## Ufc1 Ubiquitin-fold modifier-conjugating enzyme 1, Drosophila melanogaster [Q7K1Z5]

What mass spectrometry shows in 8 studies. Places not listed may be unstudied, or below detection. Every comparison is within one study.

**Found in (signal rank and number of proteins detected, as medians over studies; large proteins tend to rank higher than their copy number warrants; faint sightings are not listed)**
- prepupa [#1500 of 6900 (1 study)]
- preblastoderm embryo extract [#1100 of 2500 (1 study)]
- S2R+ cells [#1700 of 4200 (1 study)]
- larva [#2400 of 5100 (2 studies, 1500 to 3300)]
- testis [#3000 of 5700 (1 study)]
- head [#3400 of 5300 (3 studies, 2500 to 3700)]